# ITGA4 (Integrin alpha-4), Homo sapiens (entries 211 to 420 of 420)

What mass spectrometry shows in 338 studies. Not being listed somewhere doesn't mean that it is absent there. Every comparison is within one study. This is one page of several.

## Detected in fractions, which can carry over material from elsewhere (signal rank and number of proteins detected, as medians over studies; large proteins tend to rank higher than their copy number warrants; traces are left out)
RS4;11 cells, cell surface; #7 of 2600 (1 study)
SEM cells, cell surface; #13 of 2400 (1 study)
TOM-1 cells, cell surface; #13 of 2300 (1 study)
KOPN-8 cells, cell surface; #14 of 2100 (1 study)
REH cells, cell surface; #17 of 2300 (1 study)
BV-173 cells, cell surface; #19 of 2500 (1 study)
AMO-1 cells, cell surface; #20 of 2600 (3 studies, 20 to 47)
SUP-B15 cells, cell surface; #20 of 2300 (1 study)
B-ALL cell lines, cell surface; #12 of 750 (1 study)
myeloma cell lines, cell surface; #14 of 850 (1 study)
THP-1 cells, cell surface; #12 of 540 (1 study)
L363 cells, cell surface; #30 of 3000 (1 study)
plasma cells, cell surface; #36 of 3500 (1 study)
HFFF-TERT fibroblasts, cell surface; #30 of 1900 (2 studies, 26 to 35)
ARH-77 cells, cell surface; #36 of 2500 (1 study)
EBV B lymphoblastoid cells, cell surface; #41 of 2700 (1 study)
MM.1S cells, cell surface; #49 of 2900 (1 study)
MOLM-14 cells, extracellular vesicles; #60 of 2800 (1 study)
A3.01 cells, extracellular vesicles; #32 of 770 (1 study)
B cells, cell surface; #24 of 380 (1 study)
B cells, cell surface (Homo sapiens with Human gammaherpesvirus 4); #25 of 410 (1 study)
natural killer cells, extracellular vesicles; #36 of 700 (1 study)
iPSC-derived astrocytes, extracellular vesicles (Homo sapiens with JC polyomavirus); #84 of 3600 (1 study)
iPSC-derived astrocytes, extracellular vesicles; #95 of 3600 (1 study)
BEL-1 cells, cell surface; #80 of 2300 (1 study)
pancreatic stellate cells, cell surface; #70 of 1800 (1 study)
regulatory T cells, extracellular vesicles; #53 of 840 (1 study)
YTS-1 cells, extracellular vesicles; #43 of 410 (1 study)
CD4+ T cells, extracellular vesicles; #67 of 1000 (1 study)
HaCaT cells, cell surface; #73 of 1100 (1 study)
SupT1 cells, virions (Homo sapiens with Human immunodeficiency virus 1); #47 of 370 (1 study)
primary NK cells, extracellular vesicles; #100 of 1700 (1 study)
CD4+ T cells, cell surface; #52 of 420 (1 study)
monocytes, cell surface; #58 of 500 (1 study)
CD138+ myeloma plasma cells, cell surface; #63 of 510 (1 study)
SK-MEL-147 cells, extracellular vesicles; #68 of 500 (1 study)
CD8+ T cells, extracellular vesicles; #75 of 580 (1 study)
RPMI 8226 cells, cell surface; #200 of 2900 (2 studies, 100 to 300)
Jurkat cells, extracellular vesicles; #260 of 3100 (2 studies, 200 to 320)
LAPC-4 cells, extracellular vesicles; #380 of 5600 (1 study)
CD14+ monocytes, cell surface; #110 of 500 (1 study)
myeloma plasma cells, cell surface; #240 of 2000 (1 study)
P493-6 cells, membranes; #300 of 2700 (1 study)
placental mesenchymal stromal cells, extracellular vesicles; #170 of 880 (1 study)
N/TERT keratinocytes, cell surface; #320 of 2800 (1 study)
H1299 cells, extracellular vesicles; #170 of 640 (1 study)
OVCAR-8 cells, cell surface; #280 of 1300 (1 study)
cardiac progenitor cells, extracellular vesicles; #240 of 960 (2 studies, 230 to 260)
PLB-985 cells, extracellular vesicles; #310 of 1400 (1 study)
BJAB cells, cell surface; #260 of 940 (1 study)
Expi293F cells, extracellular vesicles; #490 of 2900 (1 study)
HEK293T cells, extracellular vesicles; #440 of 2300 (4 studies, 230 to 530)
HF-TERT fibroblasts, cell surface (Homo sapiens with human cytomegalovirus); #400 of 1700 (1 study)
trophectoderm stem cells, extracellular vesicles; #480 of 2300 (1 study)
PLB-985 cells, extracellular vesicles (Homo sapiens with Aspergillus fumigatus); #400 of 1500 (1 study)
apoptotic bodies, extracellular vesicles; #500 of 2200 (1 study)
MOLM-13 cells, mitochondria; #570 of 2100 (1 study)
fibroblasts, organelles (Homo sapiens with Murine respirovirus); #1000 of 6700 (1 study)
fibroblasts, organelles; #1100 of 6700 (1 study)
fibroblasts, mitochondria; #670 of 2300 (1 study)
A549 cells, early endosomes (Homo sapiens with Influenza A virus); #1200 of 7400 (1 study)
SK-N-AS cells, plasma membrane; #1000 of 4400 (1 study)
ASC52telo cells, extracellular vesicles; #990 of 3700 (1 study)
A549 cells, late endosomes (Homo sapiens with Influenza A virus); #1700 of 7200 (1 study)
HEK293 cells, mitochondria; #1700 of 7000 (2 studies, 1400 to 2000)
fibroblasts, nucleus; #1700 of 6600 (1 study)
fibroblasts, nucleus (Homo sapiens with Murine respirovirus); #1700 of 6600 (1 study)

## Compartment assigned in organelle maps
plasma membrane; HEK293 cells, SGBS preadipocytes, THP-1 cells

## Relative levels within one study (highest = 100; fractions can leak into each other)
haematopoietic and lymphoid cancer cell lines 100, pleura cancer cell lines 57, skin cancer cell lines 37, soft tissue cancer cell lines 37, down to endometrium cancer cell lines 9
BT-549 cells 100, HCC1569 cells 42, HCC1954 cells 19, HCC70 cells 17, down to MCF7 cells 11
HCC38 cells 100, MDA-MB-157 cells 35, HCC1143 cells 21, HCC1419 cells 14, down to CAL-51 cells 10
BT-549 cells 100, HCC1937 cells 51, HCC1599 cells 51, HCC2157 cells 37, down to MDA-MB-453 cells 24
foreskin fibroblasts 100, embryoid bodies 17, induced pluripotent stem cells 10
foreskin fibroblasts 100, embryoid bodies 38, embryonic stem cells 38
TOM-1 cells cell surface 100, SEM cells cell surface 90, REH cells cell surface 80, RS4;11 cells cell surface 64, down to BEL-1 cells cell surface 12
U-937 cells 100, OCI-AML5 cells 93, HEL92.1.7 cells 75, ML-2 cells 75, down to SD-1 cells 23
KYSE-270 cells 100, COR-L24 cells 3, SU.86.86 cells 3, TT cells 1
iPSC-derived endothelial cells 100, HUVEC 16, induced pluripotent stem cells 2
fractions of trophectoderm stem cells: extracellular vesicles 100
Jurkat cells 100, CAL-33 cells 26, SK-N-AS cells 19, HEK293T cells 8
RPE1 cells 100, U2OS cells 34, HEK293T cells 13, HCT116 cells 4
Jurkat cells 100, BLM cells 49, LPS141 cells 42, SK-MEL-147 cells 25, down to SK-MEL-2 cells 25
H929 cells extracellular vesicles 100, U266 cells extracellular vesicles 25, MM.1S cells extracellular vesicles 2
Jurkat cells 100, HEK293 cells 2, LNCaP cells 1, GAMG cells 1, down to A549 cells 1
NOMO-1 cells 100, MOLM-16 cells 85, K562 cells 17

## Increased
human 1BR3-hTERT immortalized fibroblasts | 6 Gy irradiation (48 h) vs untreated, in PBRM1 knockout cells | 1.5× (n=2)
extracellular matrix purified from cultured human dermal fibroblasts with inducible shRNA, treated with sorbitol | doxycycline-induced anti-PRSS35 shRNA vs anti-PRSS35 shRNA without doxycycline (DMSO) | 2.8× (n=3)
embryoid bodies differentiated from human hi12 iPSCs vs human hi12 induced pluripotent stem cells | embryoid bodies vs iPSCs | 1.6× (n=3)
mitoplasts from human HEK293 cells | ATPAF1, ATPAF2 and FMC1 triple knockout vs wild type | 1.5× (n=2)
human HEK293T cells | NDUFA8 knockout vs wild type | 2.2× (n=3)
human HEK293T cells | NDUFAF1 knockout vs wild type | 1.7× (n=3)
human HEK293T cells | NDUFAF4 knockout vs wild type | 1.9× (n=3)
human HEK293T cells | NDUFB3 knockout vs wild type | 1.6× (n=3); this study has 2 more such comparisons
human hematopoietic stem cells cultured ex vivo | day 11 vs day 7 of culture | 1.8× (n=4)
human IMR90 lung fibroblasts | replicative senescent vs proliferative cells | 1.6× (n=4)
H9 human embryonic stem cells differentiating into induced neurons by NGN2 induction | day 2 vs day 0 of neuronal differentiation | 1.7× (n=2)
H9 human embryonic stem cells differentiating into induced neurons by NGN2 induction | day 4 vs day 0 of neuronal differentiation | 1.6× (n=2)
H9 human embryonic stem cells differentiating into induced neurons by NGN2 induction | day 6 vs day 0 of neuronal differentiation | 2.2× (n=2)
H9 human embryonic stem cells differentiating into induced neurons by NGN2 induction | day 8 vs day 0 of neuronal differentiation | 2.1× (n=2); this study has 2 more such comparisons
human iPSC-derived cardiomyocytes | day 60 vs day 5 of maturation, cTnC D65A mutant | quantified only in D65A day 60 flat (n=3)
human iPSC-derived endothelial cells vs human induced pluripotent stem cells | iPSC-derived endothelial cells (day 21) vs undifferentiated iPSCs | 52× (n=3)
human jejunal enteroids derived from adult stem cells | apical-out suspension culture vs Matrigel culture, both in differentiation medium for 6 days | quantified only in Apical-out enteroids (n=4)
human K562 chronic myeloid leukemia cells and their imatinib-resistant derivative ImR | imatinib-resistant ImR vs parental K562, both drug-free | 2.4× (n=4)
human KGN granulosa tumor cells | PUM2 siRNA vs non-targeting siRNA | 1.6× (n=3)
immortalized human KM155C25 skeletal muscle satellite cells | differentiation day 3 (72 h) vs proliferating myoblasts (day -1) | 1.3× (n=3)
immortalized human KM155C25 skeletal muscle satellite cells | differentiation day 4 (96 h) vs proliferating myoblasts (day -1) | 1.4× (n=3)
human MO3.13 oligodendroglial cell line | PMA (96 h) vs untreated | 3.5× (n=3)
human MO3.13 oligodendroglial cell line | PMA vs untreated | 2.9× (n=3)
primary human myotubes differentiated in culture from skeletal muscle myoblasts in serum-free medium | day 10 vs day 1 of differentiation, with IGF1 | 1.6× (n=4)
human ReNcell neural stem cells differentiated into neurons | day 18 vs day 0 of neuronal induction, 3D culture | 1.6× (n=2)
human SH-SY5Y neuroblastoma cells | retinoic acid in 10% FBS for 6 days vs undifferentiated | 8.5× (n=3)
human SH-SY5Y neuroblastoma cells | differentiation for 10 days vs undifferentiated, wild type | 5.2× (n=3)
human SK-HEP-1 hepatocellular carcinoma cells | 3D culture vs 2D culture | 1.5× (n=4)
human SKOV3-IP1 ovarian cancer cells | 500 nM decitabine vs untreated | 1.9× (n=3)
culture supernatant of human THP-1 cells | TNF plus cycloheximide (4 h) vs before treatment | 3.5× (n=4)
culture supernatant of human THP-1 cells | TNF plus cycloheximide (24 h) vs before treatment | 3.3× (n=4)
PMA-differentiated human THP-1 macrophages | MVA infection (12 h) vs mock-infected (12 h) | 1.6× (n=2)
PMA-differentiated human THP-1 macrophages | MVA infection with cytosine arabinoside (12 h) vs mock-infected (12 h) | 1.5× (n=2)
extracellular vesicles from human U266 multiple myeloma cells vs extracellular vesicles from human MM.1s multiple myeloma cells | U266 EVs vs MM.1s EVs | 13× (n=3)

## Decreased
human A375 melanoma cells | riboflavin-deficient vs 1 µM riboflavin medium, 144 h | 2× (n=5)
human AC16 cardiomyocyte cell line cells | shRPL3 with RPL3L expression vs parental RPL3-expressing cells, both with doxycycline for 8 days | 1.7× (n=3)
human acute myeloid leukaemia cells | TGS1 knockdown vs control shRNA | 1.9× (n=3)
human ASC/TERT1 adipose-derived mesenchymal stem cells carrying an empty vector | osteogenic induction for 14 days vs growth medium (day 0), mock control cells | 2.7× (n=3)
human ASC/TERT1 adipose-derived mesenchymal stem cells carrying a control shRNA vector | osteogenic induction for 14 days vs growth medium (day 0), control shRNA cells | 2.6× (n=3)
primary human brain astrocytes cultured from healthy cortical tissue | SARS-CoV-2 infection vs mock | 3.3× (n=3)
primary human brain astrocytes cultured from healthy cortical tissue | HIV-1 and SARS-CoV-2 co-infection vs mock | 3.9× (n=3)
concentrated conditioned medium of human bone marrow-derived multipotent stromal cells cultured in serum-free medium | CHIR99021 plus IFN-gamma vs untreated | 2.1× (n=4)
adipocytes differentiated in culture from stromal vascular fraction cells of human subcutaneous adipose tissue | rosiglitazone vs solvent control | 1.6× (n=7)
patient-derived GNS166 glioma stem cells cultured as adherent neural stem cell cultures | 5 µM FRB44 vs untreated | 1.5× (n=4)
human HEK293 cells | COX6B1 knockout vs wild type | 1.8× (n=3)
human HEK293 wild-type cells | hypoxia (1% O2, 1 week) vs normoxia (21% O2) | 1.6× (n=3)
human HEK293T cells | chronic heat stress 39 °C for 1 day vs 37 °C, wild type | 1.6× (n=3)
human HEK293T cells | chronic heat stress 39 °C for 1 day vs 37 °C, Hsp90α knockout | 1.6× (n=3)
human HEK293T cells | chronic heat stress 39 °C for 4 days vs 37 °C, Hsp90α knockout | 2.3× (n=3)
human HEK293T cells | MLN4924 vs DMSO in complete medium | 2.2× (n=4)
human HFF-1 foreskin fibroblasts | HCMV infection (48 h) vs mock, in wild-type cells | 2.3× (n=4)
human HFF-1 foreskin fibroblasts | HCMV infection (72 h) vs mock, in wild-type cells | 2.9× (n=4)
human HFF-1 foreskin fibroblasts | HCMV infection (48 h) vs mock, in ZAP knockout cells | 1.9× (n=4)
human HFF-1 foreskin fibroblasts | HCMV infection (72 h) vs mock, in ZAP knockout cells | 2.9× (n=4)
human HFFF-TERT fibroblasts, cell-surface glycoprotein enrichment | vaccinia virus infection (18 h) vs mock | 1.4× (n=2)
human imBMEP-A immortalized bone marrow erythroid progenitor cells | day 7 vs day 0 of differentiation | 2.4× (n=8)
proliferative early-passage human IMR90 lung fibroblasts | Inflachromene (5 days) vs untreated | 2.3× (n=3)
proliferative early-passage human IMR90 lung fibroblasts | serum starvation (0.01% FBS, 1 day) vs complete medium | 2.4× (n=3)
human hiPSC-derived Ngn2-induced neurons vs human hiPSCs | Ngn2-induced neurons (18 days) vs hiPSCs | 56× (n=2)
human induced pluripotent stem cells 201B7 vs human dermal fibroblasts HDF1388 in culture | iPSC 201B7 vs parental dermal fibroblasts | quantified only in Fibroblasts (n=3)
human iPSC-derived macrophages (KOLF2 line) differentiated in culture | LPS (24 h) vs unstimulated | 2.4× (n=3)
human JMSU1 bladder cancer cells | erdafitinib-resistant vs parental | 1.6× (n=3)
fresh-frozen tumour tissue from patients with liver or bile duct cancers | hepatocellular carcinoma vs intrahepatic cholangiocarcinoma on normal liver | 4.8× (n=6)
IL-2 expanded human MAIT cells isolated from blood and cultured | stimulation (anti-CD3/CD28, IL-12, IL-18, 18 h) vs IL-2 only | 1.6× (n=4)
human MD55A3 melanoma cells | IFNγ (250 U/ml, 48 h) vs untreated | 8.5× (n=2)
human MOLM-14 acute myeloid leukemia cells | 100 nM crenolanib vs DMSO control | 1.6× (n=3)
human MOLM-14 acute myeloid leukemia cells | crenolanib plus HPI-1 combination vs DMSO control | 1.3× (n=3)
extracellular vesicles secreted by human MOLM-14 acute myeloid leukemia cells | 100 nM crenolanib vs DMSO control | 2.2× (n=3)
extracellular vesicles secreted by human MOLM-14 acute myeloid leukemia cells | 10 nM crenolanib plus 50 nM HPI-1 vs DMSO control | 1.9× (n=3)
in vitro polarized macrophages derived from blood monocytes of healthy donors | M1 polarization (LPS + IFN-gamma) vs M2 polarization (IL-4 + IL-13) | quantified only in M2 macrophages (n=3)
human RD embryonal rhabdomyosarcoma cells | STAU1 knockdown vs control | 2.2× (n=3)
human ReNcell neural stem cells differentiated into neurons | day 3 vs day 0 of neuronal induction, 2D culture | 2.9× (n=2)
human ReNcell neural stem cells differentiated into neurons | day 8 vs day 0 of neuronal induction, 2D culture | 4.7× (n=2)
human ReNcell neural stem cells differentiated into neurons | day 18 vs day 0 of neuronal induction, 2D culture | 5.1× (n=2)
in vitro stimulated primary human T cells | chronic vs acute stimulation at day 6 | 5.3× (n=3)
in vitro stimulated primary human T cells | chronic vs acute stimulation at day 8 | 8.2× (n=3)
human THP-1 cells | Semliki Forest virus infection vs mock | 1.7× (n=4)
human THP-1 monocytic cells | 40 nM bis-HTE-dd-cGAMP for 18 h vs untreated | 1.7× (n=4)
PMA-differentiated human THP-1 macrophages vs human THP-1 cells | PMA-differentiated M0 macrophages vs undifferentiated THP-1 monocytes | 4.6× (n=3)
human U1 promonocytic cells latently infected with HIV-1 | prostratin vs untreated | 1.4× (n=3)
human U1 promonocytic cells latently infected with HIV-1 | DON vs untreated | 1.4× (n=3)
human U1 promonocytic cells latently infected with HIV-1 | DON plus prostratin vs untreated | 1.6× (n=3)
human U251 glioblastoma cells under continuous temozolomide treatment | temozolomide for 6 days vs untreated | 1.6× (n=5)
human U251 glioblastoma cells under continuous temozolomide treatment | temozolomide for 10 days vs untreated | 1.5× (n=5)
human U937 promonocytic cells | DON plus prostratin vs untreated | 1.4× (n=3)
human WI-38 fibroblast cells | aging vs control | 1.9×

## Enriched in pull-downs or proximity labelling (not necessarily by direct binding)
PhastID proximity-labeling streptavidin pull-downs from human A549 cells | wild-type KRAS PhastID pull-down vs no-bait control | 64× (n=3)
PhastID proximity-labeling streptavidin pull-downs from human A549 cells | KRAS G12C PhastID pull-down vs no-bait control | 82× (n=3)
PhastID proximity-labeling streptavidin pull-downs from human A549 cells | KRAS G12D PhastID pull-down vs no-bait control | 22× (n=3)
PhastID proximity-labeling streptavidin pull-downs from human A549 cells | KRAS G12V PhastID pull-down vs no-bait control | 15× (n=3)
streptavidin pull-downs of surface proximity-biotinylated proteins from human BLM melanoma cells | anti-PD-L1 proximity biotinylation pull-down vs IgG1 isotype control | 4.5× (n=3)
extracellular vesicles from primary human dermal fibroblasts cultured in serum-free medium vs conditioned medium of primary human dermal fibroblasts cultured in serum-free medium | extracellular vesicles vs conditioned medium | quantified only in DF vesicles (n=3)
BirA*-FLAG bait BioID streptavidin pull-downs from human Flp-In T-REx 293 cells | Kir2.1 wild-type BioID vs transmembrane control BioID | quantified only in Kir2.1 WT (n=3)
streptavidin pull-downs from human Flp-In T-REx HEK293 cells expressing BirA* fusion proteins, treated with tetracycline and biotin | EPHB6-BirA*-FLAG pull-down vs YFP-BirA*-FLAG control | quantified only in EPHB6 bait (n=3)
GFP-Trap pull-downs from human HEK293 cells overexpressing EGFP-tagged constructs | EGFP-MAST1 truncation mast27 pull-down vs EGFP alone | quantified only in MAST1 trunc 27 (n=3)
GFP-Trap pull-downs from human HEK293 cells overexpressing EGFP-tagged constructs | EGFP-MAST1 truncation mast116 pull-down vs EGFP alone | quantified only in MAST1 trunc 116 (n=3)
GFP-Trap pull-downs from human HEK293 cells overexpressing EGFP-tagged constructs | EGFP-MAST1 truncation mast168 pull-down vs EGFP alone | quantified only in MAST1 trunc 168 (n=3)
streptavidin pull-downs from human HEK293 Flp-In cells expressing doxycycline-induced TurboID-NUDT5, grown with adenosine and biotin vs streptavidin pull-downs from human HEK293 Flp-In cells expressing doxycycline-induced TurboID-GFP, grown with adenosine and biotin | TurboID-NUDT5 vs TurboID-GFP | 2.2× (n=3)
cell surface of human 293T cells | biotinylated glycoproteins vs non-biotinylated background, parental cells | 270× (n=4)
cell surface of human 293T cells | biotinylated glycoproteins vs non-biotinylated background, TECPR2 mutant cells | 310× (n=4)
Virotrap particle anti-FLAG pull-downs from human HEK293T cells | PXN N-terminal proteoform pull-down vs eDHFR control | 2.1× (n=3)
anti-FLAG pull-downs from human HEK293T cells co-expressing PLD3 and FICD | PLD3-FLAG pull-down vs untagged PLD3 control | quantified only in PLD3-FLAG bait (n=3)
streptavidin pull-downs from human HEK293 T-REx cells expressing BirA*-FLAG fusions, induced with tetracycline and treated with biotin | EPHA2-BirA*-FLAG BioID vs YFP-BirA*-FLAG control | quantified only in EPHA2 BioID (n=3)
streptavidin pull-downs of biotinylated proteins from human Jurkat T cells | Kv1.3-TurboID fusion pull-down vs non-TurboID control pull-down | quantified only in Kv1.3-TurboID (n=3)
KMT2A-rearranged B-cell precursor acute lymphoblastic leukemia patient-derived xenograft cells isolated from spleens of NSG mice | surface biotinylation pull-down vs non-biotinylated control | quantified only in Biotinylated (n=11)

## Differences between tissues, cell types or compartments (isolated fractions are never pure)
Homo sapiens cardiac progenitor cells extracellular vesicles | P1 subpopulation vs unfractionated bulk sEVs | 2.3× higher (n=4)
Homo sapiens cardiac progenitor cells extracellular vesicles | P2 subpopulation vs unfractionated bulk sEVs | 2.3× higher (n=4)
small extracellular vesicles from human cardiac progenitor cell cultures, SEC-separated | P3 vs P2 subpopulation | 3.2× lower (n=4)
Homo sapiens CD4+ T cells | membrane/organelle fraction vs cytosol, resting cells | 1.9× higher (n=3)
Homo sapiens | fibroblasts vs iPSCs | 9.2× higher (n=3)
Homo sapiens | foreskin fibroblasts vs H9 embryonic stem cells | 2.6× higher (n=3)
Homo sapiens | foreskin fibroblasts vs HS980 embryonic stem cells | 3.6× higher (n=3)
Homo sapiens foreskin fibroblasts | nuclear vs cytoplasmic fraction, mock-infected | 6.1× lower (n=3)
extracellular vesicles from conditioned medium of human Jurkat cells | 30,000 g pellet vs 10,000 g pellet | 2.3× higher (n=3)
extracellular vesicles from conditioned medium of human Jurkat cells | 100,000 g pellet vs 10,000 g pellet | 6.6× higher (n=3)
Homo sapiens cell surface | RS4;11 B-ALL cells vs EBV B lymphoblastoid cells | 2.3× higher (n=3)
Homo sapiens trophectoderm stem cells | extracellular vesicles vs whole cell lysate | quantified only in EVs (n=6)

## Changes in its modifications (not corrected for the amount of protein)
K189 acetylation (P13612): human HAP1 cells | HDAC3 knockout with catalytically inactive HDAC3 vs wild type | 1.6× lower (n=3)
S1021 phosphorylation (P13612): human RPE1 epithelial cells | DYRK1B-SFB overexpression (doxycycline, 36 h) vs DYRK1B control line | 1.5× higher (n=2)
S1021 phosphorylation (P13612): differentiated human SGBS adipocytes at day 12 | 2 µM rosiglitazone vs solvent control | 11× lower (n=4)
S1021 phosphorylation (P13612): differentiated human SGBS adipocytes at day 12 vs human SGBS preadipocytes | differentiated adipocytes (solvent) vs preadipocytes | 3.9× higher (n=4)
S1021 phosphorylation (P13612): human pluripotent stem cells differentiating into cerebral organoids | 1 day vs 0 min of differentiation | 1.4× higher (n=4)
S1021 phosphorylation (P13612): human pluripotent stem cells differentiating into cerebral organoids | 4 days vs 0 min of differentiation | 7.4× higher (n=4)
S1021 phosphorylation (P13612): human pluripotent stem cells differentiating into cerebral organoids | 8 days vs 0 min of differentiation | 6.5× higher (n=4)
S1023 phosphorylation (P13612): human Jurkat T cells | activation for 6 h vs unstimulated | 1.7× higher (n=3)